## Rho guanine nucleotide exchange factor 39 (Arhgef39), Mus musculus [Q66JY6]

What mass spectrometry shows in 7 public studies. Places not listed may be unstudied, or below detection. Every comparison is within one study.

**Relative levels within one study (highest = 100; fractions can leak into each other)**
fractions of 4T1 cells: small extracellular vesicles 100, blebbisomes 25, motile vesicles 13, large extracellular vesicles 8

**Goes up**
G2 and M phase vs late G1 phase [activated OT-1 CD8 T cells expanded in culture from mouse lymph nodes, fixed and sorted by cell cycle phase]: 2.3-fold (n=3)
CRM12 C. rodentium-attached cells (6 dpi) vs uninfected [EpCAM+ colonic epithelial cells sorted from distal colon of C57BL/6 mice]: 1.7-fold (n=3)
postnatal day 15 vs day 10 [oocytes isolated from mouse ovaries]: quantified only in P15 (n=6)

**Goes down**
Compound 27 Elovl1 inhibitor (7 days) vs vehicle [membrane fraction of bone marrow cells from INR leukemic mice co-cultured with bone marrow endothelial cells]: quantified only in 7 d vehicle (n=3)
C. rodentium-attached vs non-attached cells, wild-type infection at 6 dpi [EpCAM+ colonic epithelial cells sorted from distal colon of C57BL/6 mice]: 2.2-fold (n=3)
C. rodentium-attached vs non-attached cells, CRM12 infection at 6 dpi [EpCAM+ colonic epithelial cells sorted from distal colon of C57BL/6 mice]: 1.6-fold (n=3)
Usp30 knockout vs wild type, IL-2 maintained [in vitro activated cytotoxic T lymphocytes from mouse, maintained in IL-2]: 2.3-fold (n=4)

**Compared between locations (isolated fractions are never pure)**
MoVes vs small EVs [extracellular vesicles from mouse 4T1 breast cancer cells]: 6.8-fold lower (n=3)
TIS vs parental cell lysate [Mus musculus T-cell blasts]: 5.3-fold higher (n=3)
TIS vs parental cell lysate [Mus musculus T-cell blasts]: 9.1-fold higher (n=3)